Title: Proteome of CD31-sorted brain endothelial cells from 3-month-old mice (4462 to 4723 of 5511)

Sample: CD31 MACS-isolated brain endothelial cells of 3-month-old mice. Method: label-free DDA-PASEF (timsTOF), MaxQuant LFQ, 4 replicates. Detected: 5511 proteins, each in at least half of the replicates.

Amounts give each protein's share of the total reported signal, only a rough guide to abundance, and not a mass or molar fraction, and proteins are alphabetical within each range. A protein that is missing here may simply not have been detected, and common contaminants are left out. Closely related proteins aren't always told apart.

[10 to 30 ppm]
Lysosomal cobalamin transporter ABCD4 (Abcd4); Monoacylglycerol lipase ABHD2 (Abhd2); (Lyso)-N-acylphosphatidylethanolamine lipase (Abhd4); Adenylate cyclase type 9 (Adcy9); Adenylate kinase 7 (Ak7); A-kinase anchor protein 10, mitochondrial (Akap10); Angiomotin-like protein 1 (Amotl1); Anaphase-promoting complex subunit 4 (Anapc4); Anaphase-promoting complex subunit 7 (Anapc7); Protein angel homolog 2 (Angel2); Ankyrin repeat and KH domain containing 1 (Ankhd1); Aldehyde oxidase 1 (Aox1); Arf-GAP with Rho-GAP domain, ANK repeat and PH domain-containing protein 1 (Arap1); Rho GTPase-activating protein 5 (Arhgap5); Rho guanine nucleotide exchange factor 10 (Arhgef10); Rho guanine nucleotide exchange factor 17 (Arhgef17); Protein ARK2N (Ark2n); cAMP-regulated phosphoprotein 21 (Arpp21); Beta-arrestin-2 (Arrb2); Probable phospholipid-transporting ATPase IIB (Atp9b); Attractin (Atrn); Beta-1,3-galactosyltransferase 6 (B3galt6); B9 domain-containing protein 1 (B9d1); Bisphosphoglycerate mutase (Bpgm); BSD domain-containing protein 1 (Bsdc1); Guanine nucleotide exchange factor C9orf72 homolog (C9orf72); Cell adhesion molecule 3 (Cadm3); Calretinin (Calb2); Core-binding factor subunit beta (Cbfb).
Coiled-coil domain-containing protein 25 (Ccdc25); Translation initiation factor eIF2 assembly protein (Cdc123); Phosphatidate cytidylyltransferase 1 (Cds1); Centrosomal protein of 170 kDa protein B (Cep170b); Cilia- and flagella-associated protein 300 (Cfap300); Probable cytosolic iron-sulfur protein assembly protein CIAO1 (Ciao1); Chloride intracellular channel protein 3 (Clic3); Collectrin (Cltrn); Metal transporter CNNM2 (Cnnm2); CB1 cannabinoid receptor-interacting protein 1 (Cnrip1); Cytochrome c oxidase assembly factor 4 homolog, mitochondrial (COA4); Conserved oligomeric Golgi complex subunit 8 (Cog8); Collagen alpha-2(VI) chain (Col6a2); Collagen alpha-3(VI) chain (Col6a3); COMM domain-containing protein 2 (Commd2); NADPH-dependent 3-demethoxyubiquinone 3-hydroxylase, mitochondrial (Coq7); Atypical kinase COQ8B, mitochondrial (Coq8b); Mast cell carboxypeptidase A (Cpa3); Ceramide-1-phosphate transfer protein (Cptp); Death domain-containing protein CRADD (Cradd); Cytokine receptor-like factor 3 (Crlf3); Chondroitin sulfate proteoglycan 4 (Cspg4); Chondroitin sulfate proteoglycan 5 (Cspg5); Catenin alpha-3 (Ctnna3); Spliceosome-associated protein CWC27 homolog (Cwc27); Cytoplasmic FMR1-interacting protein 2 (Cyfip2); Cysteine and histidine-rich protein 1 (Cyhr1); Lariat debranching enzyme (Dbr1); Probable ATP-dependent RNA helicase DDX41 (Ddx41).
Differentially expressed in FDCP 6 (Def6); DENN domain-containing protein 5A (Dennd5a); DENN domain-containing protein 5B (Dennd5b); ATP-dependent DNA/RNA helicase DHX36 (Dhx36); Putative ATP-dependent RNA helicase DHX57 (Dhx57); ATP-dependent RNA helicase DHX8 (Dhx8); Disco-interacting protein 2 homolog A (Dip2a); DnaJ homolog subfamily C member 2 (Dnajc2); Dedicator of cytokinesis protein 2 (Dock2); Thymidylate kinase (Dtymk); Cytoplasmic dynein 2 heavy chain 1 (Dync2h1); Dual specificity tyrosine-phosphorylation-regulated kinase 1A (Dyrk1a); EH domain-binding protein 1-like protein 1 (Ehbp1l1); Translation initiation factor eIF2B subunit alpha (Eif2b1); Neutrophil elastase (Elane); Cytosolic endo-beta-N-acetylglucosaminidase (Engase); ERO1-like protein beta (Ero1b); Exosome complex component RRP4 (Exosc2); Fatty acid desaturase 3 (Fads3); Protein FAM118A (Fam118a); Constitutive coactivator of PPAR-gamma-like protein 2 (Fam120c); Phenylalanine--tRNA ligase, mitochondrial (Fars2); Bis(5'-adenosyl)-triphosphatase (Fhit); Acidic fibroblast growth factor intracellular-binding protein (Fibp); Choline/ethanolamine transporter FLVCR2 (Flvcr2); Formin-like protein 1 (Fmnl1); Glutamyl-tRNA(Gln) amidotransferase subunit C, mitochondrial (Gatc); Ribosome-releasing factor 2, mitochondrial (Gfm2); Glutathione hydrolase 7 (Ggt7).
Dihydroxyacetone phosphate acyltransferase (Gnpat); Golgi-associated PDZ and coiled-coil motif-containing protein (Gopc); Integral membrane protein GPR180 (Gpr180); Glutamate-rich WD repeat-containing protein 1 (Grwd1); HCLS1-associated protein X-1 (Hax1); HEAT repeat-containing protein 5A (Heatr5a); Protein HEG homolog 1 (Heg1); Homer protein homolog 1 (Homer1); Hematopoietic prostaglandin D synthase (Hpgds); Hemopexin (Hpx); Isopentenyl-diphosphate Delta-isomerase 1 (Idi1); Iduronate 2-sulfatase (Ids); Intraflagellar transport protein 22 homolog (Ift22); Intraflagellar transport protein 81 homolog (Ift81); Integrator complex subunit 10 (Ints10); Integrator complex subunit 5 (Ints5); Integrator complex subunit 6 (Ints6/Ints6l); Interferon regulatory factor 2-binding protein 1 (Irf2bp1); Protein IWS1 homolog (Iws1); Junctional adhesion molecule C (Jam3); Kv channel-interacting protein 4 (Kcnip4); Vascular endothelial growth factor receptor 2 (Kdr); Kinesin-like protein KIF3A (Kif3a); Krev interaction trapped protein 1 (Krit1); Protein lin-7 homolog A (Lin7a); Serine/threonine-protein kinase LMTK2 (Lmtk2); Acyl-CoA:lysophosphatidylglycerol acyltransferase 1 (Lpgat1); E3 ubiquitin-protein ligase listerin (Ltn1); Lysophospholipase-like protein 1 (Lyplal1).
Core histone macro-H2A.2 (Macroh2a2); E3 ubiquitin-protein transferase MAEA (Maea); Mannosyl-oligosaccharide 1,2-alpha-mannosidase IA (Man1a1); Microtubule-associated protein 6 (Map6); Mitogen-activated protein kinase 12 (Mapk12); Nucleotidyltransferase MB21D2 (Mb21d2); Methyl-CpG-binding domain protein 1 (Mbd1); Acyl-coenzyme A thioesterase MBLAC2 (Mblac2); Membrane-bound glycerophospholipid O-acyltransferase 2 (Mboat2); Mediator of RNA polymerase II transcription subunit 15 (Med15); Mediator of RNA polymerase II transcription subunit 4 (Med4); Alpha-1,3-mannosyl-glycoprotein 2-beta-N-acetylglucosaminyltransferase (Mgat1); Mitoguardin 1 (Miga1); Mitoguardin 2 (Miga2); Multiple inositol polyphosphate phosphatase 1 (Minpp1); MORF4 family-associated protein 1 (Mrfap1); Large ribosomal subunit protein uL4m (Mrpl4); Large ribosomal subunit protein mL49 (Mrpl49); Large ribosomal subunit protein mL54 (Mrpl54); Small ribosomal subunit protein bS1m (Mrps28); Bifunctional methylenetetrahydrofolate dehydrogenase/cyclohydrolase 2, mitochondrial (Mthfd2l); Translation initiation factor IF-2, mitochondrial (Mtif2); Myotubularin-related protein 10 (Mtmr10); Phosphatidylinositol-3,5-bisphosphate 3-phosphatase MTMR3 (Mtmr3); Asparaginyl-tRNA synthetase (Nars2); Nuclear distribution protein nudE homolog 1 (Nde1); Merlin (Nf2); NHS-like protein 1 (Nhsl1); Magnesium transporter NIPA1 (Nipa1).
N-acetylneuraminate lyase (Npl); Neuritin (Nrn1); 5'-nucleotidase domain-containing protein 3 (Nt5dc3); NudC domain-containing protein 1 (Nudcd1); Diphosphoinositol polyphosphate phosphohydrolase 3-beta (Nudt11/Nudt10); NAD(P)H pyrophosphatase NUDT13, mitochondrial (Nudt13); Protein O-GlcNAcase (Oga); Putative monooxygenase p33MONOX (P33monox); Protein PALS2 (Pals2); Peroxisomal N(1)-acetyl-spermine/spermidine oxidase (Paox); Protein mono-ADP-ribosyltransferase PARP4 (Parp4); cGMP-inhibited 3',5'-cyclic phosphodiesterase 3A (Pde3a); Peptide deformylase, mitochondrial (Pdf); 3-phosphoinositide-dependent protein kinase 1 (Pdpk1); PDZ domain-containing protein 8 (Pdzd8); Phagosome assembly factor 1 (Phaf1); Phosphatidylinositol glycan anchor biosynthesis, class G (Pigg); Phosphatidylinositol 4,5-bisphosphate 3-kinase catalytic subunit beta isoform (Pik3cb); Type 2 phosphatidylinositol 4,5-bisphosphate 4-phosphatase (Pip4p2); Phosphatidylserine decarboxylase proenzyme, mitochondrial (Pisd); Platelet-activating factor acetylhydrolase (Pla2g7); Phospholipase D2 (Pld2); Probable thioesterase PNKD (Pnkd); Purine nucleoside phosphorylase (Pnp2); Protein O-linked-mannose beta-1,2-N-acetylglucosaminyltransferase 1 (Pomgnt1); Peptidyl-prolyl cis-trans isomerase-like 3 (Ppil3); Neurabin-1 (Ppp1r9a); Serine/threonine-protein phosphatase 2A 65 kDa regulatory subunit A beta isoform (Ppp2r1b); Serine/threonine-protein phosphatase 2A 56 kDa regulatory subunit beta isoform (Ppp2r5b).
Peptidylprolyl isomerase domain and WD repeat-containing protein 1 (Ppwd1); Serine/threonine-protein kinase D3 (Prkd3); Major prion protein (Prnp); Protein prenyltransferase alpha subunit repeat containing 1 (Ptar1); Receptor-type tyrosine-protein phosphatase F (Ptprf); Putative peptidyl-tRNA hydrolase PTRHD1 (Ptrhd1); Required for drug-induced death protein 1 (Q8BGN9); Sulfhydryl oxidase 2 (Qsox2); Ras-related protein Rab-13 (Rab13); Ras-related protein Rab-32 (Rab32); Ras association domain-containing protein 2 (Rassf2); Rabenosyn-5 (Rbsn); CAAX prenyl protease 2 (Rce1); Retinol dehydrogenase 10 (Rdh10); Riboflavin kinase (Rfk); Inactive rhomboid protein 2 (Rhbdf2); Rho-related GTP-binding protein RhoD (Rhod); Receptor-interacting serine/threonine-protein kinase 1 (Ripk1); RNA polymerase II-associated protein 3 (Rpap3); Ribosome biogenesis regulatory protein homolog (Rrs1); Selenoprotein P (Selenop); Selenoprotein S (Selenos); Selenide, water dikinase 2 (Sephs2); SEC14 domain and spectrin repeat-containing protein 1 (Sestd1); SLAIN motif-containing protein 2 (Slain2); Reduced folate transporter (Slc19a1); Mitochondrial glutathione transporter SLC25A40 (Slc25a40); Solute carrier family 2, facilitated glucose transporter member 12 (Slc2a12); Solute carrier family 38 member 10 (Slc38a10).
Anion exchange protein 3 (Slc4a3); SWI/SNF complex subunit SMARCC1 (Smarcc1); Essential MCU regulator, mitochondrial (Smdt1); Nonsense-mediated mRNA decay factor SMG8 (Smg8); Sorting nexin-14 (Snx14); Extracellular superoxide dismutase [Cu-Zn] (Sod3); Mitochondrial inner membrane m-AAA protease component paraplegin (Spg7); Sphingosine kinase 2 (Sphk2); SRC kinase signaling inhibitor 1 (Srcin1); Alpha-N-acetylgalactosaminide alpha-2,6-sialyltransferase 2 (St6galnac2); START domain-containing protein 10 (Stard10); StAR-related lipid transfer protein 3 (Stard3); Signal transducer and activator of transcription 2 (Stat2); Serine/threonine-protein kinase 38-like (Stk38l); Spermatid perinuclear RNA-binding protein (Strbp); SURP and G-patch domain-containing protein 1 (Sugp1); SURP and G-patch domain-containing protein 2 (Sugp2); Rho GTPase-activating protein SYDE1 (Syde1); TATA-box binding protein associated factor 4 (Taf4); TBC1 domain family member 1 (Tbc1d1); TBC1 domain family member 17 (Tbc1d17); Tudor domain-containing protein 3 (Tdrd3); Tudor and KH domain-containing protein (Tdrkh); Trans-Golgi network integral membrane protein 1 (Tgoln1/Tgoln2); Thymidine kinase 2, mitochondrial (Tk2); Triokinase/FMN cyclase (Tkfc); Transmembrane protein 230 (Tmem230); Tenascin (Tnc); Tryptase beta-2 (Tpsb2).
Protein-tyrosine sulfotransferase 2 (Tpst2); Trafficking protein particle complex subunit 9 (Trappc9); Tripartite motif-containing protein 2 (Trim2); Tripartite motif-containing protein 3 (Trim3); E3 ubiquitin-protein ligase TRIM32 (Trim32); tRNA (guanine(27)-N(2))-dimethyltransferase (Trmt1l); tRNA (guanine(37)-N(1))-methyltransferase (Trmt5); U5 small nuclear ribonucleoprotein TSSC4 (Tssc4); Protein tweety homolog 3 (Ttyh3); Thioredoxin domain-containing protein 15 (Txndc15); Ubiquitin-conjugating enzyme E2 B (Ube2b); Ubiquitin-conjugating enzyme E2 G1 (Ube2g1); UDP-glucuronosyltransferase 1A6 (Ugt1a6/Ugt1a9/Ugt1a2/…); Ubiquitin carboxyl-terminal hydrolase 3 (Usp3); Protein virilizer homolog (Virma); Vacuolar protein sorting 13D (Vps13d); Vacuolar protein sorting-associated protein 8 homolog (Vps8); WASH complex subunit 3 (Washc3); WD repeat-containing protein 35 (Wdr35); WD repeat domain phosphoinositide-interacting protein 3 (Wdr45b); Methylosome protein WDR77 (Wdr77); WAS/WASL-interacting protein family member 2 (Wipf2); Exportin-4 (Xpo4); 3'-5' RNA helicase YTHDC2 (Ythdc2); YTH domain-containing family protein 1 (Ythdf1); Palmitoyltransferase ZDHHC20 (Zdhhc20); Zinc finger FYVE domain-containing protein 16 (Zfyve16); Zinc finger protein 740 (Znf740); Zinc finger protein ZPR1 (Zpr1).
Zinc finger ZZ-type and EF-hand domain-containing protein 1 (Zzef1).